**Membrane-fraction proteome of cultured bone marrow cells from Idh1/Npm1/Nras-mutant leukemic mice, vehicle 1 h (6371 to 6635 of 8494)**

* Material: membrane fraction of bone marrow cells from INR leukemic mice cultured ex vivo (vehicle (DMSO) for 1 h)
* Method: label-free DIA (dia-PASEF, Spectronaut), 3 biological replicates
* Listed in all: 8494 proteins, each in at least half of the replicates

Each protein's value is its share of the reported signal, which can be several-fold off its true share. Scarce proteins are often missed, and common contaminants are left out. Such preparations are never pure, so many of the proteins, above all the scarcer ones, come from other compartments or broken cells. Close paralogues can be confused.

| symbol | description | amount (ppm) | annotated in |
| --- | --- | --- | --- |
| Csnk1e | Casein kinase I isoform epsilon | 6.7 | cytoplasm and nucleus |
| Ndel1 | Nuclear distribution protein nudE-like 1 | 6.7 | cytoplasm and cytoskeleton |
| Nt5e | 5'-nucleotidase | 6.7 | cell membrane |
| Tmem62 | Transmembrane protein 62 | 6.7 | membrane |
| Slc17a9 | Voltage-gated purine nucleotide uniporter SLC17A9 | 6.7 | cytoplasmic vesicle and secretory vesicle |
| Aim2 | Interferon-inducible protein AIM2 | 6.7 | cytoplasm and inflammasome |
| Slc29a2 | Equilibrative nucleoside transporter 2 | 6.7 | apical cell membrane and basolateral cell membrane |
| Q922M7 | Ashwin | 6.7 | nucleus |
| Ahsa2 | Activator of 90 kDa heat shock protein ATPase homolog 2 | 6.7 |  |
| Ankrd10 | Ankyrin repeat domain-containing protein 10 | 6.7 |  |
| Cdkn1a | Cyclin-dependent kinase inhibitor 1 | 6.7 | cytoplasm and nucleus |
| Ccndbp1 | Cyclin-D1-binding protein 1 | 6.7 | cytoplasm and nucleus |
| Ciao2b | Cytosolic iron-sulfur assembly component 2B | 6.7 | nucleus and cytoplasm |
| Kdm4b | Lysine-specific demethylase 4B | 6.7 | nucleus |
| Spop | Speckle-type POZ protein | 6.7 | nucleus |
| Ranbp10 | Ran-binding protein 10 | 6.7 | cytoplasm and nucleus |
| Taf7 | Transcription initiation factor TFIID subunit 7 | 6.7 | nucleus |
| Tle5 | TLE family member 5 | 6.7 | nucleus |
| Nrbf2 | Nuclear receptor-binding factor 2 | 6.7 | nucleus and cytoplasm |
| Mlxip | MLX-interacting protein | 6.7 | cytoplasm and nucleus |
| Tnip2 | TNFAIP3-interacting protein 2 | 6.7 | cytoplasm |
| Otulin | Ubiquitin thioesterase otulin | 6.7 | cytoplasm |
| Gpsm3 | G-protein-signaling modulator 3 | 6.7 | cytoplasm |
| Phkb | Phosphorylase b kinase regulatory subunit beta | 6.7 | cell membrane |
| Grm1 | Metabotropic glutamate receptor 1 | 6.7 | cell membrane and postsynaptic cell membrane |
| Rbbp9 | Serine hydrolase RBBP9 | 6.7 |  |
| Bap1 | Ubiquitin carboxyl-terminal hydrolase BAP1 | 6.7 | cytoplasm and nucleus |
| Suv39h1 | Histone-lysine N-methyltransferase SUV39H1 | 6.7 | nucleus and nucleoplasm |
| Ugt1a6 | UDP-glucuronosyltransferase 1A6 | 6.7 | microsome and endoplasmic reticulum |
| Pygm | Glycogen phosphorylase, muscle form | 6.7 |  |
| Selplg | P-selectin glycoprotein ligand 1 | 6.7 | cell membrane |
| Cyld | Ubiquitin carboxyl-terminal hydrolase CYLD | 6.6 | cytoplasm and perinuclear region |
| Lyrm1 | LYR motif-containing protein 1 | 6.6 |  |
| Cpa3 | Mast cell carboxypeptidase A | 6.6 | cytoplasmic vesicle and secretory vesicle |
| Hps4 | BLOC-3 complex member HPS4 | 6.6 |  |
| Elp5 | Elongator complex protein 5 | 6.6 | nucleus and cytoplasm |
| Cpped1 | Serine/threonine-protein phosphatase CPPED1 | 6.6 | cytoplasm |
| Ccdc174 | Coiled-coil domain-containing protein 174 | 6.6 | nucleus |
| Gstm4 | Glutathione S-transferase Mu 4 | 6.6 | cytoplasm |
| C2cd6 | Cation channel sperm-associated targeting subunit tau | 6.6 | cell projection and cilium |
| Btg1 | Protein BTG1 | 6.6 |  |
| Pdpk1 | 3-phosphoinositide-dependent protein kinase 1 | 6.6 | cytoplasm and nucleus |
| Tnnc1 | Troponin C, slow skeletal and cardiac muscles | 6.6 |  |
| Slbp | Histone RNA hairpin-binding protein | 6.6 | cytoplasm and nucleus |
| Polr3k | DNA-directed RNA polymerase III subunit RPC10 | 6.6 | nucleus |
| Hfe | Hereditary hemochromatosis protein homolog | 6.6 | cell membrane |
| Ireb2 | Iron-responsive element-binding protein 2 | 6.6 | cytoplasm |
| Fyco1 | FYVE and coiled-coil domain-containing protein 1 | 6.6 | cytoplasmic vesicle and autophagosome |
| Mtfr1 | Mitochondrial fission regulator 1 | 6.6 | mitochondrion |
| Sla2 | Src-like-adapter 2 | 6.6 | cytoplasm and cell membrane |
| Ttc32 | Tetratricopeptide repeat protein 32 | 6.6 |  |
| Dhrs9 | Dehydrogenase/reductase SDR family member 9 | 6.6 | microsome membrane and endoplasmic reticulum |
| Ubr3 | E3 ubiquitin-protein ligase UBR3 | 6.6 | membrane |
| Rrn3 | RNA polymerase I-specific transcription initiation factor RRN3 | 6.6 | nucleus and nucleolus |
| Ccdc43 | Coiled-coil domain-containing protein 43 | 6.6 |  |
| Dennd11 | DENN domain-containing protein 11 | 6.6 |  |
| Pid1 | PTB-containing, cubilin and LRP1-interacting protein | 6.6 | cytoplasm |
| Snx25 | Sorting nexin-25 | 6.6 | endosome membrane |
| Hoxa10 | Homeobox protein Hox-A10 | 6.6 | nucleus |
| Znf276 | Zinc finger protein 276 | 6.6 | nucleus and chromosome |
| Phkg2 | Phosphorylase b kinase gamma catalytic chain, liver/testis isoform | 6.6 |  |
| Fcn2 | Ficolin-2 | 6.6 | secreted |
| Armt1 | Damage-control phosphatase ARMT1 | 6.6 |  |
| Ptgs2 | Prostaglandin G/H synthase 2 | 6.6 | microsome membrane and endoplasmic reticulum |
| Fchsd2 | F-BAR and double SH3 domains protein 2 | 6.6 | cytoplasm and cell junction |
| Slc38a9 | Neutral amino acid transporter 9 | 6.5 | lysosome and late endosome membrane |
| Terf2 | Telomeric repeat-binding factor 2 | 6.5 | nucleus and chromosome |
| Klhdc4 | Kelch domain-containing protein 4 | 6.5 |  |
| Mtmr12 | Myotubularin-related protein 12 | 6.5 | cytoplasm and sarcoplasmic reticulum |
| Rigi | Antiviral innate immune response receptor RIG-I | 6.5 | cytoplasm and cell projection |
| Pnpla2 | Patatin-like phospholipase domain-containing protein 2 | 6.5 | lipid droplet and cell membrane |
| Cdkn2aipnl | CDKN2AIP N-terminal-like protein | 6.5 |  |
| Atg101 | Autophagy-related protein 101 | 6.5 | cytoplasm and preautophagosomal structure |
| Arhgef39 | Rho guanine nucleotide exchange factor 39 | 6.5 | cell membrane |
| Snx29 | Sorting nexin-29 | 6.5 |  |
| Slc7a7 | Y+L amino acid transporter 1 | 6.5 | basolateral cell membrane |
| Nsmaf | Protein FAN | 6.5 |  |
| Serpinh1 | Serpin H1 | 6.5 | endoplasmic reticulum |
| Kat6a | Histone acetyltransferase KAT6A | 6.5 | nucleus and nucleolus |
| Phip | PH-interacting protein | 6.5 | nucleus |
| Ing3 | Inhibitor of growth protein 3 | 6.5 | nucleus |
| Ap5z1 | AP-5 complex subunit zeta-1 | 6.5 | cytoplasm and nucleus |
| Cfap36 | Cilia- and flagella-associated protein 36 | 6.5 | nucleus and cytoplasm |
| Hdac4 | Histone deacetylase 4 | 6.5 | nucleus and cytoplasm |
| Atrip | ATR-interacting protein | 6.5 | nucleus |
| Znf800 | Zinc finger protein 800 | 6.5 | nucleus |
| Pex19 | Peroxisomal biogenesis factor 19 | 6.5 | cytoplasm and peroxisome |
| Lin9 | Protein lin-9 homolog | 6.5 | nucleus and nucleoplasm |
| Btbd1 | BTB/POZ domain-containing protein 1 | 6.5 | cytoplasm |
| Crocc | Rootletin | 6.5 | cytoplasm and cytoskeleton |
| Manea | Glycoprotein endo-alpha-1,2-mannosidase | 6.5 | Golgi |
| Dctpp1 | dCTP pyrophosphatase 1 | 6.5 | cytoplasm and cytosol |
| Ferry3 | FERRY endosomal RAB5 effector complex subunit 3 | 6.5 | cytoplasm and early endosome |
| Coa8 | Cytochrome c oxidase assembly factor 8 | 6.5 | mitochondrion |
| Pet100 | Protein PET100 homolog, mitochondrial | 6.4 | membrane and mitochondrion |
| Nthl1 | Endonuclease III-like protein 1 | 6.4 | nucleus and mitochondrion |
| Mrpl52 | Large ribosomal subunit protein mL52 | 6.4 | mitochondrion |
| Serinc5 | Serine incorporator 5 | 6.4 | cell membrane |
| Smg6 | Telomerase-binding protein EST1A | 6.4 | nucleus and nucleolus |
| Dhx33 | ATP-dependent RNA helicase DHX33 | 6.4 | nucleus and nucleolus |
| Map3k3 | Mitogen-activated protein kinase kinase kinase 3 | 6.4 |  |
| Reep6 | Receptor expression-enhancing protein 6 | 6.4 | endoplasmic reticulum and cytoplasmic vesicle |
| Pcnt | Pericentrin | 6.4 | cytoplasm and cytoskeleton |
| Miga1 | Mitoguardin 1 | 6.4 | mitochondrion |
| Mvk | Mevalonate kinase | 6.4 | cytoplasm and peroxisome |
| Cenpe | Centromere-associated protein E | 6.4 | cytoplasm and cytoskeleton |
| Cbx4 | E3 SUMO-protein ligase CBX4 | 6.4 | nucleus |
| Clk2 | Dual specificity protein kinase CLK2 | 6.4 | nucleus |
| Ly96 | Lymphocyte antigen 96 | 6.4 | secreted and extracellular space |
| Isg20 | Interferon-stimulated gene 20 kDa protein | 6.4 | nucleus and nucleolus |
| Tsc22d4 | TSC22 domain family protein 4 | 6.4 | nucleus and cytoplasm |
| Gbgt1 | Globoside alpha-1,3-N-acetylgalactosaminyltransferase 1 | 6.4 | Golgi |
| Xpr1 | Solute carrier family 53 member 1 | 6.4 | cell membrane |
| Dcp1b | mRNA-decapping enzyme 1B | 6.4 | cytoplasm and nucleus |
| Brca1 | Breast cancer type 1 susceptibility protein homolog | 6.4 | nucleus and chromosome |
| Tcf20 | Transcription factor 20 | 6.4 | nucleus |
| Znf24 | Zinc finger protein 24 | 6.3 | nucleus |
| Rmdn2 | Regulator of microtubule dynamics protein 2 | 6.3 | membrane and cytoplasm |
| Trit1 | tRNA dimethylallyltransferase | 6.3 | mitochondrion and cytoplasm |
| Tet2 | Methylcytosine dioxygenase TET2 | 6.3 | nucleus and chromosome |
| Trim65 | E3 ubiquitin-protein ligase TRIM65 | 6.3 | cytoplasm |
| Zfp646 | Zinc finger protein 646 | 6.3 |  |
| Rfxank | DNA-binding protein RFXANK | 6.3 | cytoplasm and nucleus |
| Serpina3k | Serine protease inhibitor A3K | 6.3 | secreted |
| Kansl3 | KAT8 regulatory NSL complex subunit 3 | 6.3 | nucleus and mitochondrion |
| Pole2 | DNA polymerase epsilon subunit 2 | 6.3 | nucleus |
| Ago3 | Protein argonaute-3 | 6.3 | cytoplasm and p-body |
| Gipc1 | PDZ domain-containing protein GIPC1 | 6.3 | cytoplasm and membrane |
| Rbck1 | RanBP-type and C3HC4-type zinc finger-containing protein 1 | 6.3 |  |
| Cyp2s1 | Cytochrome P450 2S1 | 6.3 | endoplasmic reticulum and microsome membrane |
| Pram1 | PML-RARA-regulated adapter molecule 1 | 6.3 |  |
| Tarbp2 | RISC-loading complex subunit TARBP2 | 6.3 | cytoplasm and perinuclear region |
| Eaf1 | ELL-associated factor 1 | 6.3 | nucleus and cajal body |
| Bub1b | Mitotic checkpoint serine/threonine-protein kinase BUB1 beta | 6.3 | cytoplasm and nucleus |
| Olfml2b | Olfactomedin-like protein 2B | 6.3 | secreted |
| Kctd5 | BTB/POZ domain-containing protein KCTD5 | 6.3 | cytoplasm and cytosol |
| Enpp1 | Ectonucleotide pyrophosphatase/phosphodiesterase family member 1 | 6.3 | cell membrane and basolateral cell membrane |
| Kcna3 | Potassium voltage-gated channel subfamily A member 3 | 6.2 | cell membrane |
| Osbpl3 | Oxysterol-binding protein-related protein 3 | 6.2 | endoplasmic reticulum and cytoplasm |
| Nus1 | Dehydrodolichyl diphosphate synthase complex subunit Nus1 | 6.2 | endoplasmic reticulum |
| Nod1 | Nucleotide-binding oligomerization domain-containing protein 1 | 6.2 | cell membrane and apical cell membrane |
| Pea15 | Astrocytic phosphoprotein PEA-15 | 6.2 | cytoplasm |
| Prpf39 | Pre-mRNA-processing factor 39 | 6.2 | nucleus |
| Ap3m2 | AP-3 complex subunit mu-2 | 6.2 | Golgi and cytoplasmic vesicle membrane |
| Mafb | Transcription factor MafB | 6.2 | nucleus |
| Abcb11 | Bile salt export pump | 6.2 | apical cell membrane and recycling endosome membrane |
| Cdc42ep3 | Cdc42 effector protein 3 | 6.2 | endomembrane system and cytoplasm |
| Cd200r4 | Cell surface glycoprotein CD200 receptor 4 | 6.2 | membrane |
| Vezt | Vezatin | 6.2 | cell membrane and cell projection |
| Cops7b | COP9 signalosome complex subunit 7b | 6.2 | cytoplasm and nucleus |
| Mrpl27 | Large ribosomal subunit protein bL27m | 6.2 | mitochondrion |
| Mindy3 | Ubiquitin carboxyl-terminal hydrolase MINDY-3 | 6.2 | nucleus |
| Mboat1 | Membrane-bound glycerophospholipid O-acyltransferase 1 | 6.2 | endoplasmic reticulum |
| Glyctk | Glycerate kinase | 6.2 | cytoplasm |
| Aplf | Aprataxin and PNK-like factor | 6.2 | nucleus and chromosome |
| Rtp4 | Receptor-transporting protein 4 | 6.2 | membrane and cytoplasm |
| Supt20h | Transcription factor SPT20 homolog | 6.2 |  |
| Nxn | Nucleoredoxin | 6.1 | cytoplasm and cytosol |
| Mief2 | Mitochondrial dynamics protein MID49 | 6.1 | mitochondrion |
| Diaph3 | Protein diaphanous homolog 3 | 6.1 | cytoplasm and nucleus |
| Stk11 | Serine/threonine-protein kinase STK11 | 6.1 | nucleus and cytoplasm |
| Cd33 | Myeloid cell surface antigen CD33 | 6.1 | cell membrane |
| Fbxo3 | F-box only protein 3 | 6.1 | nucleus |
| Phf11 | PHD finger protein 11 | 6.1 | nucleus |
| Arhgap31 | Rho GTPase-activating protein 31 | 6.1 | cell projection and lamellipodium |
| Cdc123 | Translation initiation factor eIF2 assembly protein | 6.1 | cytoplasm |
| Ppfia2 | Liprin-alpha-2 | 6.1 | cytoplasm and cell surface |
| Ticam2 | TIR domain-containing adapter molecule 2 | 6.1 | cytoplasm and Golgi |
| Plekhg5 | Pleckstrin homology domain-containing family G member 5 | 6.1 | cytoplasm and perinuclear region |
| Sgca | Alpha-sarcoglycan | 6.1 | cell membrane and sarcolemma |
| Znf146 | Zinc finger protein OZF | 6.1 | nucleus |
| Tbc1d24 | TBC1 domain family member 24 | 6.1 | cell membrane and cytoplasm |
| Zgpat | Zinc finger CCCH-type with G patch domain-containing protein | 6.1 | nucleus |
| Ndc80 | Kinetochore protein NDC80 homolog | 6.1 | nucleus and chromosome |
| Actr5 | Actin-related protein 5 | 6.1 | nucleus |
| Cdpf1 | Cysteine-rich DPF motif domain-containing protein 1 | 6.1 |  |
| Usp34 | Ubiquitin carboxyl-terminal hydrolase 34 | 6.1 |  |
| Ephb2 | Ephrin type-B receptor 2 | 6.1 | cell membrane and cell projection |
| Phka2 | Phosphorylase b kinase regulatory subunit alpha, liver isoform | 6.1 | cell membrane |
| Tnfsf9 | Tumor necrosis factor ligand superfamily member 9 | 6.1 | membrane |
| Dab2 | Disabled homolog 2 | 6.1 | cytoplasmic vesicle and clathrin-coated vesicle membrane |
| Zbtb11 | Zinc finger and BTB domain-containing protein 11 | 6.1 | nucleus and nucleolus |
| Klrb1f | Killer cell lectin-like receptor subfamily B member 1F | 6.1 | membrane |
| Setd1b | Histone-lysine N-methyltransferase SETD1B | 6.1 | nucleus and chromosome |
| Myl6b | Myosin light chain 6B | 6.1 |  |
| Twsg1 | Twisted gastrulation protein homolog 1 | 6 | secreted |
| Kif3b | Kinesin-like protein KIF3B | 6 | cytoplasm and cytoskeleton |
| Polr3b | DNA-directed RNA polymerase III subunit RPC2 | 6 | nucleus and cytoplasm |
| Tbp | TATA-box-binding protein | 6 | nucleus |
| Emsy | BRCA2-interacting transcriptional repressor EMSY | 6 | nucleus |
| Dnajc6 | Auxilin | 6 | cytoplasmic vesicle and clathrin-coated vesicle |
| Pikfyve | 1-phosphatidylinositol 3-phosphate 5-kinase | 6 | endosome membrane and early endosome membrane |
| Tmbim1 | Protein lifeguard 3 | 6 | membrane and lysosome |
| Lyrm9 | LYR motif-containing protein 9 | 6 |  |
| Neu3 | Sialidase-3 | 6 | cell membrane and membrane |
| Hoxa7 | Homeobox protein Hox-A7 | 6 | nucleus |
| Natd1 | Protein NATD1 | 6 |  |
| Col1a2 | Collagen alpha-2(I) chain | 6 | secreted and extracellular space |
| Ssbp2 | Single-stranded DNA-binding protein 2 | 6 | nucleus |
| Fig4 | Polyphosphoinositide phosphatase | 6 | endosome membrane |
| Pigl | N-acetylglucosaminyl-phosphatidylinositol de-N-acetylase | 6 | endoplasmic reticulum |
| Fut4 | Alpha-(1,3)-fucosyltransferase 4 | 6 | Golgi |
| Pigp | Phosphatidylinositol N-acetylglucosaminyltransferase subunit P | 6 | membrane |
| Caap1 | Caspase activity and apoptosis inhibitor 1 | 6 |  |
| Gsdme | Gasdermin-E | 6 | cell membrane and cytoplasm |
| Rexo1 | RNA exonuclease 1 homolog | 6 | nucleus |
| Ccdc126 | Coiled-coil domain-containing protein 126 | 6 | secreted |
| Pknox1 | Homeobox protein PKNOX1 | 6 | nucleus |
| Col11a1 | Collagen alpha-1(XI) chain | 6 | secreted and extracellular space |
| Adipor2 | Adiponectin receptor protein 2 | 6 | cell membrane |
| Nme7 | Nucleoside diphosphate kinase homolog 7 | 5.9 | cytoplasm and cytoskeleton |
| Rybp | RING1 and YY1-binding protein | 5.9 | nucleus and cytoplasm |
| Matn3 | Matrilin-3 | 5.9 | secreted |
| Rcbtb2 | RCC1 and BTB domain-containing protein 2 | 5.9 | cytoplasmic vesicle and secretory vesicle |
| Tbc1d2b | TBC1 domain family member 2B | 5.9 | early endosome |
| Zfand5 | AN1-type zinc finger protein 5 | 5.9 | cytoplasm |
| Slc16a6 | Monocarboxylate transporter 7 | 5.9 | basolateral cell membrane |
| Arid5b | AT-rich interactive domain-containing protein 5B | 5.9 | nucleus |
| Pi4kb | Phosphatidylinositol 4-kinase beta | 5.9 | endomembrane system and mitochondrion |
| Telo2 | Telomere length regulation protein TEL2 homolog | 5.9 | cytoplasm and membrane |
| Mbtps1 | Membrane-bound transcription factor site-1 protease | 5.9 | endoplasmic reticulum and Golgi |
| Stfa2 | Stefin-2 | 5.9 | cytoplasm |
| Ldaf1 | Lipid droplet assembly factor 1 | 5.9 | endoplasmic reticulum and lipid droplet |
| Cavin2 | Caveolae-associated protein 2 | 5.9 | cytoplasm and cytosol |
| Sestd1 | SEC14 domain and spectrin repeat-containing protein 1 | 5.9 |  |
| Nos1ap | Carboxyl-terminal PDZ ligand of neuronal nitric oxide synthase protein | 5.9 | cell projection and filopodium |
| Dgkg | Diacylglycerol kinase gamma | 5.9 | membrane and cytoplasm |
| Galt | Galactose-1-phosphate uridylyltransferase | 5.9 |  |
| Tgs1 | Trimethylguanosine synthase | 5.9 | cytoplasm and nucleus |
| Znf574 | Zinc finger protein 574 | 5.9 | nucleus |
| Clip2 | CAP-Gly domain-containing linker protein 2 | 5.9 | cytoplasm and cytoskeleton |
| Atp23 | Mitochondrial inner membrane protease ATP23 homolog | 5.9 |  |
| Lsm14b | Protein LSM14 homolog B | 5.9 | cytoplasm and cytoplasmic ribonucleoprotein granule |
| Phax | Phosphorylated adapter RNA export protein | 5.9 | nucleus and nucleoplasm |
| Ap4m1 | AP-4 complex subunit mu-1 | 5.9 | Golgi and early endosome |
| Dusp11 | RNA/RNP complex-1-interacting phosphatase | 5.9 | nucleus |
| Cav2 | Caveolin-2 | 5.9 | nucleus and cytoplasm |
| Ccnb2 | G2/mitotic-specific cyclin-B2 | 5.9 |  |
| Chm | Rab proteins geranylgeranyltransferase component A 1 | 5.8 | cytoplasm and cytosol |
| Slc1a2 | Excitatory amino acid transporter 2 | 5.8 | cell membrane |
| Dennd3 | DENN domain-containing protein 3 | 5.8 | cytoplasm |
| Serpinc1 | Antithrombin-III | 5.8 | secreted and extracellular space |
| Ttf2 | Transcription termination factor 2 | 5.8 | cytoplasm and nucleus |
| Snx16 | Sorting nexin-16 | 5.8 | early endosome membrane and late endosome membrane |
| Gpat3 | Glycerol-3-phosphate acyltransferase 3 | 5.8 | endoplasmic reticulum |
| Fam20c | Extracellular serine/threonine protein kinase FAM20C | 5.8 | Golgi and secreted |
| Agpat4 | 1-acyl-sn-glycerol-3-phosphate acyltransferase delta | 5.8 | endoplasmic reticulum |
| Mfsd9 | Major facilitator superfamily domain-containing protein 9 | 5.8 | membrane |
| Desi1 | Desumoylating isopeptidase 1 | 5.8 | cytoplasm and nucleus |
| Mzb1 | Marginal zone B- and B1-cell-specific protein | 5.8 | endoplasmic reticulum and secreted |
| Polr3f | DNA-directed RNA polymerase III subunit RPC6 | 5.8 | nucleus |
| Ice1 | Little elongation complex subunit 1 | 5.8 | nucleus and cajal body |
| Rnf126 | E3 ubiquitin-protein ligase RNF126 | 5.8 | cytoplasm and nucleus |
| Secisbp2l | Selenocysteine insertion sequence-binding protein 2-like | 5.8 |  |
| Fam193a | Protein FAM193A | 5.8 |  |
| Tspan2 | Tetraspanin-2 | 5.8 | membrane |
| Camk2a | Calcium/calmodulin-dependent protein kinase type II subunit alpha | 5.8 | cytoplasm and synapse |
| Secisbp2 | Selenocysteine insertion sequence-binding protein 2 | 5.8 | cytoplasm and nucleus |
| Pitpnc1 | Cytoplasmic phosphatidylinositol transfer protein 1 | 5.8 | cytoplasm and nucleus |
| Znf787 | Zinc finger protein 787 | 5.8 | nucleus |
| Mfsd14b | Hippocampus abundant transcript-like protein 1 | 5.8 | membrane |
| Agap3 | Arf-GAP with GTPase, ANK repeat and PH domain-containing protein 3 | 5.8 | cytoplasm |
| Atrnl1 | Attractin-like protein 1 | 5.8 | cell membrane |
| Frs2 | Fibroblast growth factor receptor substrate 2 | 5.8 | membrane |
| Scrn2 | Secernin-2 | 5.8 |  |